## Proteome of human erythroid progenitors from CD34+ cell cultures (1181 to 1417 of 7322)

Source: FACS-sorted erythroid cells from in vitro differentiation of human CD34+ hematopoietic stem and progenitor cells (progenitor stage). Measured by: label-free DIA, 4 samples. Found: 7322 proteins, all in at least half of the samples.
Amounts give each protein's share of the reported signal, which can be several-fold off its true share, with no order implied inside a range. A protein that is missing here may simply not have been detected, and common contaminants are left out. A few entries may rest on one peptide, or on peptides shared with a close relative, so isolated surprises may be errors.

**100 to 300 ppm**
gene,name
AASDHPPT,L-aminoadipate-semialdehyde dehydrogenase-phosphopantetheinyl transferase
ABCF1,ATP-binding cassette sub-family F member 1
ABHD10,"Palmitoyl-protein thioesterase ABHD10, mitochondrial"
ACSL3,Fatty acid CoA ligase Acsl3
ADAR,Double-stranded RNA-specific adenosine deaminase
ADRM1,Proteasomal ubiquitin receptor ADRM1
AHNAK,Neuroblast differentiation-associated protein AHNAK
AK3,"GTP:AMP phosphotransferase AK3, mitochondrial"
AKR1A1,Aldo-keto reductase family 1 member A1
ALDH16A1,Aldehyde dehydrogenase family 16 member A1
ALDH9A1,4-trimethylaminobutyraldehyde dehydrogenase
ANP32E,Acidic leucine-rich nuclear phosphoprotein 32 family member E
ANXA6,Annexin A6
AP2M1,AP-2 complex subunit mu
ARGLU1,Arginine and glutamate-rich protein 1
ARHGEF2,Rho guanine nucleotide exchange factor 2
ARPC1B,Actin-related protein 2/3 complex subunit 1B
ASAH1,Acid ceramidase
BAG6,Large proline-rich protein BAG6
BLMH,Bleomycin hydrolase
BRD8,Bromodomain-containing protein 8
CCAR1,Cell division cycle and apoptosis regulator protein 1
CCDC88C,Protein Daple
CCS,Copper chaperone for superoxide dismutase
CDK2,Cyclin-dependent kinase 2
CHMP1A,Charged multivesicular body protein 1a
CHMP2A,Charged multivesicular body protein 2a
CIAPIN1,Anamorsin
CLIC4,Chloride intracellular channel protein 4
CLIC6/CLIC5,Chloride intracellular channel protein 6
CLINT1,Clathrin interactor 1
CLUH,"Isoform of O75153, Clustered mitochondria protein homolog"
CMPK1,UMP-CMP kinase
COPS2,COP9 signalosome complex subunit 2
COPS3,COP9 signalosome complex subunit 3
CORO7,Coronin-7
COX6C,Cytochrome c oxidase subunit 6C
CPNE1,Copine-1
CPNE3,Copine-3
CREB1,Cyclic AMP-responsive element-binding protein 1
CRYZ,Quinone oxidoreductase
CST7,Cystatin-F
CSTF2,Cleavage stimulation factor subunit 2
CTPS1,CTP synthase 1
CTSG,Cathepsin G
CTSZ,Cathepsin Z
CYCS,Cytochrome c
CYFIP1,Cytoplasmic FMR1-interacting protein 1
DAAM1,Disheveled-associated activator of morphogenesis 1
DAD1,Dolichyl-diphosphooligosaccharide--protein glycosyltransferase subunit DAD1
DAZAP1,DAZ-associated protein 1
DBNL,Drebrin-like protein
DDX19A,ATP-dependent RNA helicase DDX19A
DDX42,ATP-dependent RNA helicase DDX42
DENR,Density-regulated protein
DHFR,Dihydrofolate reductase
DNAJA3,"DnaJ homolog subfamily A member 3, mitochondrial"
DNAJB11,DnaJ homolog subfamily B member 11
DSC2,Desmocollin-2
E9PSI1,Transmembrane 9 superfamily member
EBNA1BP2,Probable rRNA-processing protein EBP2
ECHDC1,Ethylmalonyl-CoA decarboxylase
EHMT1,Histone-lysine N-methyltransferase EHMT1
EIF2A,Eukaryotic translation initiation factor 2A
EIF2B1,Translation initiation factor eIF2B subunit alpha
ELOC,Elongin-C
EMP3,Epithelial membrane protein 3
ENDOD1,Endonuclease domain-containing 1 protein
ENY2,Transcription and mRNA export factor ENY2
EPB41,Protein 4.1
EPDR1,Mammalian ependymin-related protein 1
EPX,Eosinophil peroxidase
ERAP1,Endoplasmic reticulum aminopeptidase 1
FLOT1,Flotillin-1
FUBP3,Far upstream element-binding protein 3
FUNDC2,FUN14 domain-containing protein 2
GABARAPL2,Gamma-aminobutyric acid receptor-associated protein-like 2
GFM1,"Elongation factor G, mitochondrial"
GFUS,GDP-L-fucose synthase
GGCT,Gamma-glutamylcyclotransferase
GNAI3,Guanine nucleotide-binding protein G(i) subunit alpha-3
GPS1,COP9 signalosome complex subunit 1
GRSF1,G-rich sequence factor 1
H1-1,Histone H1.1
H1-2,Histone H1.2
H3BN98,40S ribosomal protein S15a
H3C15,Histone H3.2
HUWE1,E3 ubiquitin-protein ligase HUWE1
IDH3A,"Isocitrate dehydrogenase [NAD] subunit alpha, mitochondrial"
ILKAP,Integrin-linked kinase-associated serine/threonine phosphatase 2C
IMPA1,Inositol monophosphatase 1
IRF6,Interferon regulatory factor 6
ISOC1,Isochorismatase domain-containing protein 1
IVD,"Isovaleryl-CoA dehydrogenase, mitochondrial"
IWS1,Protein IWS1 homolog
KIF2C,Kinesin-like protein KIF2C
KIF5B,Kinesin-1 heavy chain
LAMTOR1,Ragulator complex protein LAMTOR1
LAMTOR5,Ragulator complex protein LAMTOR5
LCP2,Lymphocyte cytosolic protein 2
LIG1,DNA ligase 1
LSM12,Protein LSM12
LUC7L3,Luc7-like protein 3
LYZ,Lysozyme C
MANF,Mesencephalic astrocyte-derived neurotrophic factor
MAP2K2,Dual specificity mitogen-activated protein kinase kinase 2
MAPRE2,Microtubule-associated protein RP/EB family member 2
MAPRE3,Microtubule-associated protein RP/EB family member 3
MINPP1,Multiple inositol polyphosphate phosphatase 1
MLEC,Malectin
MOGS,Mannosyl-oligosaccharide glucosidase
MRPS16,Small ribosomal subunit protein bS16m
MRPS23,Small ribosomal subunit protein mS23
MSH2,DNA mismatch repair protein Msh2
MSH6,DNA mismatch repair protein Msh6
MYCBP,c-Myc-binding protein
MYL4,Myosin light chain 4
MYO5C,Unconventional myosin-Vc
NANS,N-acetylneuraminate-9-phosphate synthase
NAPRT,Nicotinate phosphoribosyltransferase
NCAPD2,Condensin complex subunit 1
NCSTN,Nicastrin
NDUFAF4,NADH dehydrogenase [ubiquinone] 1 alpha subcomplex assembly factor 4
NDUFB3,NADH dehydrogenase [ubiquinone] 1 beta subcomplex subunit 3
NDUFB4,NADH dehydrogenase [ubiquinone] 1 beta subcomplex subunit 4
NENF,Neudesin
NHERF1,Na(+)/H(+) exchange regulatory cofactor NHE-RF1
NIBAN2,Protein Niban 2
NIT2,Omega-amidase NIT2
NPRL2,GATOR1 complex protein NPRL2
NRDC,Nardilysin
NSDHL,"Sterol-4-alpha-carboxylate 3-dehydrogenase, decarboxylating"
NUDCD2,NudC domain-containing protein 2
NUP155,Nuclear pore complex protein Nup155
NUP98,Nuclear pore complex protein Nup98-Nup96
OCIAD1,OCIA domain-containing protein 1
OPA1,"Dynamin-like GTPase OPA1, mitochondrial"
OXA1L,Mitochondrial inner membrane protein OXA1L
PABPN1,Polyadenylate-binding protein 2
PACSIN2,Protein kinase C and casein kinase substrate in neurons protein 2
PAFAH1B1,Platelet-activating factor acetylhydrolase IB subunit beta
PDXK,"Isoform of O00764, HCG401289, isoform CRA_e"
PES1,Pescadillo homolog
PFDN2,Prefoldin subunit 2
PFKL,"ATP-dependent 6-phosphofructokinase, liver type"
PFN3,Profilin-3
PGRMC1,Membrane-associated progesterone receptor component 1
PITRM1,"Presequence protease, mitochondrial"
PLS1,Plastin-1
POLDIP3,Polymerase delta-interacting protein 3
POLR2E,"DNA-directed RNA polymerases I, II, and III subunit RPABC1"
POP1,Ribonucleases P/MRP protein subunit POP1
PPIL1,Peptidyl-prolyl cis-trans isomerase-like 1
PPP3R1,"Isoform of P63098, Calcineurin subunit B type 1"
PPT1,Palmitoyl-protein thioesterase 1
PRKAR1A,cAMP-dependent protein kinase type I-alpha regulatory subunit
PRPF3,U4/U6 small nuclear ribonucleoprotein Prp3
PRPF6,Pre-mRNA-processing factor 6
PRRC2C,Protein PRRC2C
PSMB5,Proteasome subunit beta type-5
PSMD12,26S proteasome non-ATPase regulatory subunit 12
PSTPIP2,Proline-serine-threonine phosphatase-interacting protein 2
PTBP3,Polypyrimidine tract-binding protein 3
PYCARD,Apoptosis-associated speck-like protein containing a CARD
QKI,KH domain-containing RNA-binding protein QKI
RAD54L2,Helicase ARIP4
RBM12,RNA-binding protein 12
RBM17,Splicing factor 45
RBM25,RNA-binding protein 25
RNPS1,RNA-binding protein with serine-rich domain 1
RPL22L1,Ribosomal protein eL22-like
RRBP1,Ribosome-binding protein 1
RRM2,Ribonucleoside-diphosphate reductase subunit M2
RRP12,RRP12-like protein
RTN3,Reticulon-3
S100A10,Protein S100-A10
SART3,"Spliceosome associated factor 3, U4/U6 recycling protein"
SEC11A,Signal peptidase complex catalytic subunit SEC11A
SEC13,Protein SEC13 homolog
SEC24C,Protein transport protein Sec24C
SECISBP2,Selenocysteine insertion sequence-binding protein 2
SELENOH,Selenoprotein H
SEMA4D,Semaphorin-4D
SERPINB9,Serpin B9
SF3A3,Splicing factor 3A subunit 3
SH3GL1,Endophilin-A2
SH3GLB2,Endophilin-B2
SKIC8,Superkiller complex protein 8
SLC25A12,"Electrogenic aspartate/glutamate antiporter SLC25A12, mitochondrial"
SMAP,Small acidic protein
SMARCC2,SWI/SNF complex subunit SMARCC2
SMC2,Structural maintenance of chromosomes protein 2
SMC3,Structural maintenance of chromosomes protein 3
SNRPD1,Small nuclear ribonucleoprotein Sm D1
SNRPE,Small nuclear ribonucleoprotein E
SNW1,SNW domain-containing protein 1
SNX5,Sorting nexin-5
SP100,Nuclear autoantigen Sp-100
SPTB,"Spectrin beta chain, erythrocytic"
SPTLC1,Serine palmitoyltransferase 1
SQSTM1,Sequestosome-1
SRP72,Signal recognition particle subunit SRP72
SSBP3,Single-stranded DNA-binding protein 3
STK24,Serine/threonine-protein kinase 24
SUCLA2,"Succinate--CoA ligase [ADP-forming] subunit beta, mitochondrial"
SUCLG2,"Succinate--CoA ligase [GDP-forming] subunit beta, mitochondrial"
TARBP1,tRNA (guanosine(18)-2'-O)-methyltransferase TARBP1
TCERG1,Transcription elongation regulator 1
TCF4,Transcription factor 4
TECR,Very-long-chain enoyl-CoA reductase
TIAL1,Nucleolysin TIAR
TIMM13,Mitochondrial import inner membrane translocase subunit Tim13
TM7SF3,Transmembrane 7 superfamily member 3
TMED2,Transmembrane emp24 domain-containing protein 2
TOMM70,Mitochondrial import receptor subunit TOM70
TPP2,Tripeptidyl-peptidase 2
TRAPPC3,Trafficking protein particle complex subunit 3
TSFM,"Elongation factor Ts, mitochondrial"
TTN,Titin
TUBA4A,Tubulin alpha-4A chain
TXNDC12,Thioredoxin domain-containing protein 12
UBE2E1,Ubiquitin-conjugating enzyme E2 E1
UBE2L6,Ubiquitin/ISG15-conjugating enzyme E2 L6
UBQLN1,Ubiquilin-1
UFL1,E3 UFM1-protein ligase 1
UMPS,Uridine 5'-monophosphate synthase
UQCR10,Cytochrome b-c1 complex subunit 9
UQCRQ,Cytochrome b-c1 complex subunit 8
USO1,General vesicular transport factor p115
USP7,Ubiquitin carboxyl-terminal hydrolase 7
UTP15,U3 small nucleolar RNA-associated protein 15 homolog
UTP23,rRNA-processing protein UTP23 homolog
VMA21,Vacuolar ATPase assembly integral membrane protein VMA21
WDR76,WD repeat-containing protein 76
WDR82,WD repeat-containing protein 82
XRN2,5'-3' exoribonuclease 2
ZBTB4,Zinc finger and BTB domain-containing protein 4